== Metabolites in kidney of sedentary adult male F344 rats (reversed-phase LC-MS, positive mode) ==

This page covers kidneys from adult male Fischer 344 rats kept sedentary as controls for an 8-week progressive treadmill training programme. Controls spent 15 minutes a day, five days a week, on a treadmill set at zero speed, so their handling matched that of the exercised rats. Tissue powder was analysed by untargeted reversed-phase LC-MS in positive ion mode, a method well suited to lipids and nitrogen-containing small molecules.

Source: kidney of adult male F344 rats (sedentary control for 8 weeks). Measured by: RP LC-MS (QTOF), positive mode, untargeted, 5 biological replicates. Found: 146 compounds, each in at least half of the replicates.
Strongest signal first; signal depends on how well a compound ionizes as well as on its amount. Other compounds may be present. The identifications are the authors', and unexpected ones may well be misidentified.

- PC 34:1
- LPC 16:0
- DG 36:3
- CAR 18:1
- CAR 18:0
- LPC 18:1
- Hypoxanthine
- PC 38:6
- DG 34:2
- LPC 20:4
- CAR 16:0
- PC 36:4
- SM 34:2;O2
- PC 36:3
- LPC 18:2
- PC 34:2
- CAR 2:0
- CAR 4:0
- PC 32:0
- PC 36:2
- CAR 18:2
- SM 42:2;O2
- PC 28:0
- Glycerophosphocholine
- DG 34:1
- CAR 14:0
- CAR 3:0
- Deoxyguanosine
- LPC 20:3
- PC 32:1
- MG 18:1
- PC 40:6
- CAR 5:0
- Pantothenic acid
- LPC 17:0
- Carnitine
- DG 18:1_18:1
- SM 40:1;O2
- CAR 16:1
- SM 42:1;O2
- PC 34:4
- CAR 4:0;OH
- Choline
- PC 34:3
- Nicotinamide
- PC 32:2
- CAR 14:1
- CAR 16:2
- CAR 12:0
- Hippuric acid
- LPC 16:1
- Creatine
- CAR 20:0
- CAR 6:0
- Glycocholic acid
- MG 16:0
- Inosine
- GMP
- PC 40:8
- PC 35:2
- Uracil
- gamma-Glutamylleucine
- Valine
- LPC 15:0
- Guanine
- DG 32:1
- FA 18:1
- LPC 20:0
- Proline
- Cholesterol
- Sphingosine
- LPC 14:0
- Tryptophan
- CAR 14:2
- DG 32:0
- 5'-Methylthioadenosine
- CAR 8:0
- CAR 8:0;OH
- SM 36:1;O2
- Uric acid
- SM 36:2;O2
- SM 32:1;O2
- CAR 10:0
- PC 30:0
- LPE 18:0
- Leucine
- CAR 5:0;OH
- Ile-Pro
- Pyroglutamic acid
- Leu-Pro
- CAR 16:3
- Sphingosine 1-phosphate
- gamma-Glutamylisoleucine
- Glu-Phe
- Leucine or Isoleucine
- CAR 12:1
- LPE 18:2
- Isoleucine
- 25-Hydroxycholesterol
- SM 36:3;O2
- MG 14:0
- Glucose
- Spermidine
- Ile-Ile
- gamma-Glutamyltyrosine
- Sphinganine
- Dimethylglycine
- gamma-Glutamylmethionine
- Methionine
- Suberic acid
- Ornithine
- Uridine
- SM 32:2;O2
- CAR 5:1
- Spermine
- Indoleacetic acid
- CAR 10:1
- Urocanic acid
- N-Acetylserine
- Biliverdin
- Ile-Val
- Sebacic acid
- CAR 10:0;OH
- Ser-Leu
- Cytidine
- Azelaic acid
- SM 35:1;O2
- N-Lauroylglycine
- N-Acetylneuraminic acid
- Glutamine
- Indole-3-propionic acid
- Urobilin
- N-Acetylleucine
- Aminobutyric acid
- Ala-Leu
- Phe-Trp
- Pyridoxamine
- dUMP
- CAR 11:0
- Serotonin
- Citric acid
- Thyroxine
- 2-Aminocaprylic acid
- CAR 9:0
- Lysine
- CAR 8:1

Choline-containing lipids (phosphatidylcholines, lysophosphatidylcholines and sphingomyelins) and acylcarnitines of many chain lengths rank highest, reflecting active mitochondrial fatty acid oxidation in renal tubules. Free carnitine, acetylcarnitine and hypoxanthine are also prominent. Because the kidney is richly perfused and filters plasma, compounds such as hippuric acid may reflect blood or filtrate content as well as the tissue itself.